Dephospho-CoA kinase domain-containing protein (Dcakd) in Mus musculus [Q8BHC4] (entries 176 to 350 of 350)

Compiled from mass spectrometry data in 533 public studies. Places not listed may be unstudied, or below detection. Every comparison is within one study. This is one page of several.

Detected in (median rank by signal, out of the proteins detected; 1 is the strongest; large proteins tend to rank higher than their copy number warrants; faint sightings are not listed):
alveolar macrophages	rank 2300 of 4000 (1 study)
immortalized bone marrow-derived macrophages	rank 2600 of 5100 (3 studies, 1800 to 2600)
hypothalamus	rank 2900 of 6300 (5 studies, 2000 to 3400)
thymus	rank 3300 of 7900 (2 studies, 3200 to 3400)
pancreatic islets	rank 3400 of 8500 (2 studies, 2500 to 4300)
tendon	rank 2200 of 3600 (1 study)
CD4+ T cells	rank 3200 of 7200 (4 studies, 3000 to 3300)
pre-B cells	rank 2100 of 3100 (1 study)
circle of Willis	rank 2400 of 4000 (1 study)
bone marrow-derived macrophages	rank 3000 of 6300 (6 studies, 1700 to 4000)
brown adipose tissue	rank 2900 of 5600 (6 studies, 2000 to 3600)
podocytes	rank 3300 of 7400 (1 study)
MH22a cells	rank 3100 of 6300 (1 study)
colon epithelium (Mus musculus with Citrobacter rodentium)	rank 3100 of 6300 (1 study)
aorta	rank 2600 of 4600 (2 studies, 2000 to 3200)
intestine	rank 3500 of 7800 (2 studies, 3400 to 3500)
forebrain	rank 3400 of 7600 (1 study)
spleen	rank 3500 of 7800 (6 studies, 1800 to 5200)
paw skin	rank 3300 of 6900 (2 studies, 2700 to 3800)
B16 cells	rank 3000 of 5600 (1 study)
cultured hippocampal neurons	rank 2600 of 4400 (1 study)
muscle-tendon junction	rank 2300 of 3400 (1 study)
pancreatic cancer cells	rank 3300 of 7100 (1 study)
thalamus	rank 3900 of 8800 (1 study)
RAW264.7 cells	rank 3000 of 5300 (3 studies, 2100 to 3300)
striatum	rank 3500 of 7200 (4 studies, 2300 to 4000)
ML-1 cells	rank 3500 of 7000 (1 study)
submandibular gland	rank 2600 of 3900 (1 study)
CD8+ T cells	rank 3500 of 6900 (8 studies, middle half 3400 to 4200)
cortical GFP-negative cells	rank 2700 of 3900 (2 studies, 2200 to 3100)
cerebral cortex	rank 3200 of 5600 (8 studies, middle half 2400 to 3500)
Hoxb8 progenitor cells	rank 2900 of 4800 (1 study)
N9 microglia	rank 3400 of 6300 (1 study)
preosteoclasts	rank 3200 of 5600 (1 study)
AML cells	rank 3300 of 5600 (1 study)
bone marrow	rank 3800 of 7600 (2 studies, 3100 to 4500)
small intestine	rank 3400 of 6000 (2 studies, 2300 to 4600)
bone marrow monocytes	rank 2900 of 4200 (1 study)
colon (Mus musculus with Citrobacter rodentium)	rank 3100 of 4700 (1 study)
blood myeloid cells	rank 3600 of 6000 (1 study)
T cells	rank 3800 of 6800 (2 studies, 3500 to 4100)
lymph node T cells	rank 3900 of 7000 (1 study)
LLC cells	rank 3500 of 5500 (1 study)
ileum	rank 3700 of 6100 (1 study)
prefrontal cortex	rank 3800 of 6300 (2 studies, 3600 to 4000)
distal colon	rank 3800 of 6000 (1 study)
proximal colon	rank 3800 of 5900 (1 study)
activated B cells	rank 4400 of 7800 (2 studies, 4100 to 4600)
Ba/F3 cells	rank 3600 of 5300 (2 studies, 3300 to 4000)
peritoneal macrophages	rank 4100 of 6800 (1 study)
kidney glomerulus	rank 5100 of 8800 (1 study)
splenic red pulp macrophages	rank 4500 of 6400 (1 study)
cytotoxic T cells	rank 4600 of 6800 (2 studies, 4500 to 4700)
lung fibroblasts	rank 4800 of 7100 (1 study)

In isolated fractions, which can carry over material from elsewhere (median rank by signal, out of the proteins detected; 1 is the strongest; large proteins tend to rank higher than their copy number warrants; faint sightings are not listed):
GT1-7 cells, light organelle pellet	rank 410 of 3500 (1 study)
frontal cortex, synaptosomes	rank 380 of 3000 (1 study)
pancreas, soluble fraction	rank 450 of 4000 (1 study)
heart, mitochondria	rank 360 of 2000 (2 studies, 320 to 400)
B16-F10 cells, protein aggregates	rank 320 of 1400 (1 study)
brown adipocytes, mitochondria	rank 500 of 3200 (1 study)
intestine, integral membranes	rank 400 of 1900 (1 study)
hepatic stellate cells, membranes	rank 580 of 3900 (1 study)
Neuro-2a cells, soluble fraction	rank 340 of 1300 (1 study)
neocortex, 80S ribosomes	rank 460 of 2200 (1 study)
GT1-7 cells, mitochondria	rank 590 of 3400 (1 study)
mesothelial cells, membranes	rank 820 of 6000 (1 study)
C2C12 cells, cytoplasm	rank 900 of 6900 (1 study)
hippocampus, autophagic vesicles	rank 480 of 1800 (1 study)
embryonic stem cells, cytosol	rank 700 of 3300 (1 study)
brain, mitochondria	rank 540 of 1900 (1 study)
pluripotent stem cells, chromatin	rank 960 of 5600 (1 study)
cortical neuron soma, soma	rank 1000 of 5800 (1 study)
J774 macrophages, light membranes	rank 760 of 3100 (1 study)
heart, membranes	rank 860 of 3800 (2 studies, 780 to 940)
embryonic stem cells, nuclear extract	rank 890 of 3800 (1 study)
primary myoblasts, cytoplasm	rank 1000 of 3800 (1 study)
embryonic stem cells, nucleus	rank 1300 of 6700 (1 study)
stem cells, chromatin	rank 1100 of 4300 (1 study)
bone marrow, membranes	rank 1700 of 8500 (1 study)
hippocampus, synaptosomes	rank 1700 of 8100 (1 study)
liver, nuclear extract	rank 1600 of 6500 (1 study)
small intestinal epithelial cells, membranes	rank 1700 of 6400 (1 study)
liver, cytoplasm	rank 1900 of 6600 (1 study)
cerebral cortex, synaptosomes	rank 2300 of 8100 (1 study)

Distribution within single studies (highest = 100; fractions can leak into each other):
liver mitochondria 100, heart mitochondria 14, kidney mitochondria 10, brown adipose tissue mitochondria 3
germinal vesicle oocytes 100, metaphase II oocytes 92, 1-cell embryo 87, 2-cell embryo 69, down to blastocyst 25
kidney 100, lung 22, thymus 20, spleen 12
MII oocytes 100, 4-cell embryo 91, late 2-cell embryo 88, late 1-cell embryo 85, down to blastocyst 35
cultured microglia 100, microglia 61, BV-2 cells 47
heart 100, brain 83, liver 79, stomach 79, down to bone marrow 35
dorsal root ganglion 100, dorsal spinal cord 98, paw skin 59, sciatic nerve 40
fractions of neural stem cells: whole 100, nucleus 97, cytosol 39
cerebellum 100, olfactory bulb 79, septum 74, hippocampus 70, down to frontal cortex 37
fractions of 4T1 cells: blebbisomes 100, 2800 g pellet 93, large extracellular vesicles 56, small extracellular vesicles 14, down to motile vesicles 14

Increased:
obese vs lean mice, ultracentrifugation-isolated AdEVs, in adipocyte-derived extracellular vesicles from epididymal white adipose tissue of male C57BL/6J mice, isolated by ultracentrifugation: 2.4× (n=4)
obese vs lean mice, SEC-isolated AdEVs, in adipocyte-derived extracellular vesicles from epididymal white adipose tissue of male C57BL/6J mice, isolated by size-exclusion chromatography: 3.1× (n=4)
LPS + IL-4 stimulation vs naive, in primary B cells from mouse lymph nodes, activated in culture: 3.3× (n=3)
activated vs naive, in primary B cells from mouse lymph nodes: 3.3× (n=3)
LPS and IL-4 (24 h) vs naive, in CD19+ B cells sorted from lymph nodes of adult C57BL/6 mice: 2.2× (n=3)
anti-CD40 (40 h) vs naive, in B cells purified from lymph nodes of adult C57BL/6 mice: 1.9× (n=3)
anti-CD40 + IL-4 (40 h) vs naive, in B cells purified from lymph nodes of adult C57BL/6 mice: 2.9× (n=3)
anti-IgM (40 h) vs naive, in B cells purified from lymph nodes of adult C57BL/6 mice: 3× (n=3)
anti-IgM + anti-CD40 (40 h) vs naive, in B cells purified from lymph nodes of adult C57BL/6 mice: 2.9× (n=3); this study has 2 more such comparisons
Compound 27 Elovl1 inhibitor (7 days) vs vehicle, in membrane fraction of bone marrow cells from INR leukemic mice co-cultured with bone marrow endothelial cells: 1.7× (n=3)
interferon gamma vs untreated, in cultured Kras-driven mouse cancer cells (PMXS vector control line): 1.3× (n=3)
CD3/CD28 stimulation for 48 h vs not stimulated, Foxk1 knockout, in CD8+ T cells from wild-type mice: 1.6× (n=4)
CYLD-deficient vs wild-type, day 3 of reprogramming, in mouse embryonic fibroblasts and early iPSC colonies during reprogramming with Yamanaka factors: 1.5× (n=3)
CYLD-deficient vs wild-type, day 4 of reprogramming, in mouse embryonic fibroblasts and early iPSC colonies during reprogramming with Yamanaka factors: 1.7× (n=3)
48 h vs 0 h, in mouse embryonic stem cell-derived gastruloids: 2.1× (n=3)
72 h vs 0 h, in mouse embryonic stem cell-derived gastruloids: 1.9× (n=3)
96 h vs 0 h, in mouse embryonic stem cell-derived gastruloids: 1.6× (n=3)
120 h vs 0 h, in mouse embryonic stem cell-derived gastruloids: 1.7× (n=3)
Polrmt knockout vs control, in Percoll-purified mitochondria from hearts of mice: 1.7× (n=9)
Mterf4 knockout vs control, in Percoll-purified mitochondria from hearts of mice: 1.9× (n=4)
Lrpprc knockout vs control, in Percoll-purified mitochondria from hearts of mice: 2.3× (n=3)
Pam3CSK4 (100 ng/mL, 6 h) vs untreated, in immortalized bone-marrow-derived macrophages from mice: 1.6× (n=3)
extracellular Kdo2-lipid A (1 ng/mL, 24 h) vs untreated, in immortalized bone-marrow-derived macrophages from mice: 1.6× (n=3)
transfected Kdo2-lipid A (1 ng/mL, 24 h) vs untreated, in immortalized bone-marrow-derived macrophages from mice: 1.6× (n=3)
Pam3CSK4 priming then transfected Kdo2-lipid A vs untreated, in immortalized bone-marrow-derived macrophages from mice: 2.8× (n=3)
Pam3CSK4 priming then transfected lipid IVa vs untreated, in immortalized bone-marrow-derived macrophages from mice: 2.3× (n=3)
DEN-induced tumor vs saline-treated liver, in mitochondria isolated from liver of adult C3H/HeJ mice: 1.6× (n=8)
Apc/Smad4 intestinal cancer cachexia vs wild-type littermates, males, in liver of C57BL/6N-background mice: 1.3× (n=2)
HPRT1 DsiRNA lipid nanoparticles vs no lipid nanoparticles, wild type, in liver of mice: 1.9× (n=3)
lanifibranor (30 mg/kg, 21 days) vs vehicle, in liver of female Lal-/- (lysosomal acid lipase-deficient) mice: 1.9× (n=4)
liver-specific Lonp1 knockout vs wild type, in liver of mice: 2.3× (n=3)
hepatocyte Atg7 knockout with p62 T352A vs control, in cytoplasmic fraction of livers from 3-month-old C57BL/6 mice: 1.9×
ACE2 knockout vs wild type, in liver of adult mice: 1.3× (n=4)
bleomycin vs saline, in Vcan heterozygous mice, in lung tissue of mice: 2.8× (n=3)
zygotene vs leptotene spermatocytes, in sorted male germ cells from mouse testis: 1.6× (n=3)
hypoxia vs normoxia, wild type, in murine T cells: 1.8× (n=4)
human aromatase overexpression (AROM+) vs wild type, in testis of 11-month-old male mice: 1.7× (n=3)
NHWD870 (4 mg/kg, 3 weeks) vs untreated, in testis of six-week-old male C57 mice: 1.3× (n=3)

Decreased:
blastocyst vs full-grown oocyte, in blastocysts from C57BL/6J female x PWK/PhJ male mice, cultured in vitro from 8-cell embryos vs full-grown oocytes of C57BL/6J female mice: 4.6× (n=2)
mTOR inhibitor (5 days) vs normal E4.5, in single pre-implantation mouse embryos: 1.6× (n=4)
4 weeks vs 1 week of age, in brain of C57BL/6J mice: 2.2× (n=9)
heterozygous Chchd10 mutant knock-in vs wild type, in heart tissue of mice: 1.7× (n=4)
Rbm20 P635L knock-in vs wild type, in NP-40 soluble fraction of left ventricles of 14-17 week old mice: 1.5× (n=6)
Rbm20 R636Q knock-in vs wild type, in NP-40 soluble fraction of left ventricles of 14-17 week old mice: 1.3× (n=6)
differentiated enterocyte-like state (Wnt inhibition with IWP-2) vs crypt-like state (Wnt stimulation with CHIR99021), in mini-gut organoids grown from mouse Lgr5+ intestinal stem cells in Matrigel: 1.7× (n=3)
differentiated (Wnt inhibition, IWP-2) vs crypt-like (Wnt stimulation, CHIR99021), in mini-gut organoids grown in Matrigel from mouse Lgr5+ intestinal stem cells: 1.7× (n=3)
4 weeks vs 1 week of age, in kidney of C57BL/6J mice: 1.7× (n=10)
4 weeks vs 1 week of age, in liver of C57BL/6J mice: 1.8× (n=10)
IL-4 vs untreated, in cultured primary mouse mast cells: 2.2× (n=4)
IgE and IL-4 vs untreated, in cultured primary mouse mast cells: 2.6× (n=4)
4F mini-oocytes (day 21) vs in vivo fully grown oocytes, in oocyte-like cells (mini-oocytes) induced in culture from mouse embryonic stem cells vs fully grown oocytes collected from ovaries of mice: 3.2× (n=3)
8F mini-oocytes (day 21) vs in vivo fully grown oocytes, in oocyte-like cells (mini-oocytes) induced in culture from mouse embryonic stem cells vs fully grown oocytes collected from ovaries of mice: 2.6× (n=3)
valinomycin vs vehicle, in mouse NIH-3T3 fibroblasts: 4× (n=3)
AdipoR1 knockout vs wild type, in neural retina of mice: 1.6× (n=6)
Pkp2 conditional knockout vs control, in right ventricle of mice: 1.3× (n=5)

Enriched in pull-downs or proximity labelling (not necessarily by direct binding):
FAM134B1/FAM134B2 complex pull-down vs uninduced control, in BiCAP GFP-trap pull-downs of FAM134B1-Venus fragment complexes from C2C12 myotubes: 2.4× (n=4)
TUBA4A pull-down vs GFP alone, in affinity pull-downs from cultured mouse cells: quantified only in TUBA4A bait (n=8)
microcystin-LR beads vs empty beads, double knockout cells, in microcystin-LR bead pull-downs from mouse embryonic fibroblasts: 2.3× (n=3)
TRF2 ChIP vs IgG ChIP, in ChIP pull-downs of crosslinked chromatin from mouse R1E embryonic stem cells: quantified only in TRF2 ChIP (n=4)
EU-labelled vs no-EU control, 2 h of NANOG degradation, in EU-RNA click-chemistry pull-downs from mouse embryonic stem cells: quantified only in EU 2 h (n=3)
EU-labelled vs no-EU control, 6 h of NANOG degradation, in EU-RNA click-chemistry pull-downs from mouse embryonic stem cells: quantified only in EU 6 h (n=3)
BMAL1 pull-down vs IgG control, with benzonase, in benzonase-treated chromatin immunoprecipitates from formaldehyde-crosslinked liver of C57BL/6N mice: 2.2× (n=4)
APEX2-CCNF biotinylation with biotin-phenol vs without biotin-phenol, in streptavidin pull-downs from mouse N2a cells stably expressing myc-APEX2-CCNF: 4.2× (n=3)
5' triphosphate ssRNA vs 5' hydroxyl ssRNA, in nucleic acid affinity pull-downs from lysates of mouse RAW 264.7 macrophages: quantified only in ssRNA-PPP (n=4)

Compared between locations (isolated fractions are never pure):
MoVes vs large EVs, in extracellular vesicles from mouse 4T1 breast cancer cells: 4.6× lower (n=3)
cerebellum vs frontal cortex, in Mus musculus: 2.5× higher (n=8)
GFP-positive interneurons vs GFP-negative cells, both from sham mice, in Mus musculus: 2.6× higher (n=6)
GFP-positive interneurons vs GFP-negative cells, both sham, in Mus musculus: 1.7× higher (n=6)
villi vs crypts, both pair-fed, in Mus musculus: 1.5× lower (n=7)
kidney vs liver, in Mus musculus mitochondria: 10× lower (n=5)
kidney vs liver, ZT4, in Mus musculus nuclear extract: 1.9× lower (n=3)
kidney vs liver, ZT7, in Mus musculus nuclear extract: 2.3× lower (n=3)
liver vs heart, in Mus musculus mitochondria: 6.2× higher (n=5)
liver vs brain, in Mus musculus: 1.3× higher (n=2)
lung vs kidney, in Mus musculus: 4.9× lower (n=3)
lung vs liver, ZT7, in Mus musculus nuclear extract: 2.2× lower (n=3)
mesangial cells vs endothelial cells, in Mus musculus: 2.7× higher (n=5)
nucleus vs cytosol, in mouse neural stem cells: 2.2× higher (n=4)
pDC vs cDC1, in Mus musculus: 1.7× higher (n=4)
podocytes vs endothelial cells, in Mus musculus: 2.3× higher (n=5)
right atrium vs right ventricle, in heart tissue of mice: 1.7× lower (n=3)